Venom proteome of the Indochinese spitting cobra Naja siamensis

Venom of the Indochinese spitting cobra (Naja siamensis) from Thailand was digested with trypsin and measured by label-free data-independent LC-MS/MS. Proteins were matched to sequences from related cobras, so many carry the names of homologues. Spitting cobras typically rely on cytotoxic three-finger toxins and phospholipases A2, which cause tissue necrosis and eye injury, alongside neurotoxins.

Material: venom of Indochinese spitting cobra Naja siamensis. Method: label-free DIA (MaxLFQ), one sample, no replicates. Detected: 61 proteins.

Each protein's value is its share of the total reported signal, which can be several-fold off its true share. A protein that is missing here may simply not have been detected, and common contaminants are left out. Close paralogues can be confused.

| rank | id | protein | abundance (%) |
| --- | --- | --- | --- |
| 1 | Q6T179 | Acidic phospholipase A2 4 | 64 |
| 2 | P07525 | Cytotoxin 5 | 16 |
| 3 | P00596 | Acidic phospholipase A2 CM-II | 7.2 |
| 4 | P14613 | Short neurotoxin 1 | 3.8 |
| 5 | O42256 | Weak neurotoxin 6 | 2.4 |
| 6 | E2IU01 | Three-finger toxin | 1.1 |
| 7 | P00599 | Basic phospholipase A2 1 | 0.73 |
| 8 | A0A8C7DXB0 | Complement C3 | 0.7 |
| 9 | P80958 | Cobrotoxin-b | 0.5 |
| 10 | Q9I900 | Acidic phospholipase A2 D | 0.44 |
| 11 | O57326 | Alpha-neurotoxin NTX-3 | 0.41 |
| 12 | P01391 | Alpha-cobratoxin | 0.33 |
| 13 | A4FS04 | Acidic phospholipase A2 natratoxin | 0.27 |
| 14 | Q9PVK7 | Zinc metalloproteinase-disintegrin-like cobrin | 0.25 |
| 15 | Q91132 | Cobra venom factor | 0.24 |
| 16 | D3TTC2 | Zinc metalloproteinase-disintegrin-like atragin | 0.23 |
| 17 | P01390 | Long neurotoxin 1 | 0.23 |
| 18 | P0DSN0 | Nakoroxin | 0.19 |
| 19 | A0A8C6X9A7 | Endonuclease domain-containing 1 protein | 0.16 |
| 20 | P0DQQ3 | Muscarinic toxin-like protein Tx-NM3-2 | 0.1 |
| 21 | Q9PSN6 | Neurotoxin 3 | 0.098 |
| 22 | A0A8C7E4F1 | Uncharacterized protein | 0.07 |
| 23 | P82942 | Hemorrhagic metalloproteinase-disintegrin-like kaouthiagin | 0.061 |
| 24 | P34074 | Long neurotoxin 1 | 0.054 |
| 25 | P82463 | Muscarinic toxin-like protein 2 | 0.053 |
| 26 | A0A8C7E3Y2 | Anaphylatoxin-like domain-containing protein | 0.032 |
| 27 | P49122 | Cytotoxin 7 | 0.032 |
| 28 | P60308 | Cytotoxin SP15c | 0.032 |
| 29 | P82464 | Muscarinic toxin-like protein 3 | 0.031 |
| 30 | PLAT | Plasminogen activator | 0.026 |
| 31 | A0A8C6VRB0 | Ig-like domain-containing protein | 0.017 |
| 32 | A0A8C6XIQ9 | Uncharacterized protein | 0.014 |
| 33 | Q92084 | Neutral phospholipase A2 muscarinic inhibitor | 0.013 |
| 34 | P01451 | Cytotoxin 1 | 0.013 |
| 35 | E3P6P4 | Cystatin | 0.013 |
| 36 | A0A8C6Y1Y9 | Complement C3 | 0.012 |
| 37 | LTF | Lactotransferrin | 0.011 |
| 38 | P01452 | Cytotoxin 4 | 0.0098 |
| 39 | C0HM08 | Alpha-elapitoxin-Nn2a | 0.0095 |
| 40 | IGFBP3 | Insulin-like growth factor-binding protein 3 | 0.0092 |
| 41 | A0A8C6V7L7 | Ectonucleotide pyrophosphatase/phosphodiesterase 3 | 0.009 |
| 42 | TNFRSF11B | TNF receptor superfamily member 11b | 0.0083 |
| 43 | A0A2I4HXH5 | Snake venom 5'-nucleotidase | 0.0065 |
| 44 | P00600 | Acidic phospholipase A2 DE-II | 0.0061 |
| 45 | A0A8C6YFU2 | C-type lectin domain-containing protein | 0.0059 |
| 46 | P01440 | Cytotoxin 2 | 0.0056 |
| 47 | Q10749 | Snake venom metalloproteinase-disintegrin-like mocarhagin | 0.0056 |
| 48 | P61898 | Venom nerve growth factor | 0.0052 |
| 49 | A0A8C6XIZ9 | Uncharacterized protein | 0.0048 |
| 50 | A0A8C6V9N4 | L-amino-acid oxidase | 0.0047 |
| 51 | A0A8C6XEK1 | Complement C3 | 0.0043 |
| 52 | A0A8C6X6P1 | Dipeptidyl peptidase 4 | 0.0037 |
| 53 | VEGFC | Vascular endothelial growth factor C | 0.0035 |
| 54 | Q98962 | Cytotoxin 3d | 0.0032 |
| 55 | A0A8C6Y6V0 | Acetylcholinesterase | 0.0032 |
| 56 | A0A8C6VC33 | B30.2/SPRY domain-containing protein | 0.0025 |
| 57 | A0A8C6XFV7 | Ribonuclease T2 | 0.0023 |
| 58 | A0A8C6Y4D9 | Phospholipase B-like | 0.0022 |
| 59 | A0A8C6XLI6 | Uncharacterized protein | 0.0019 |
| 60 | A0A8C6XNK2 | Granulin precursor | 0.0014 |
| 61 | P25679 | Weak toxin CM-9a | 0.00037 |

Phospholipases A2 and cytotoxin 5 dominate, consistent with the cytotoxic, tissue-damaging venom of spitting cobras; long-chain alpha-neurotoxins such as alpha-cobratoxin are comparatively minor. A complement C3-like protein near the top is likely related to cobra venom factor, a complement-activating venom component.